# Serine/threonine-protein kinase TIO (TIO) in Arabidopsis thaliana [Q2QAV0]

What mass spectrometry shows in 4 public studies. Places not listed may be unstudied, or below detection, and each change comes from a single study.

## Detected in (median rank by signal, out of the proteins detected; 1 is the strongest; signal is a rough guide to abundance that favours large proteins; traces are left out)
- embryo: no. 940 of 1900 (1 study)
- whole plant: no. 3300 of 7300 (2 studies, 2100 to 4600)

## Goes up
- Arabidopsis thaliana suspension cell cultures | phosphate vs phosphate-starved | 2.1x (n=4)
- Arabidopsis thaliana suspension cell cultures | phosphate vs phosphite | 1.8x (n=4)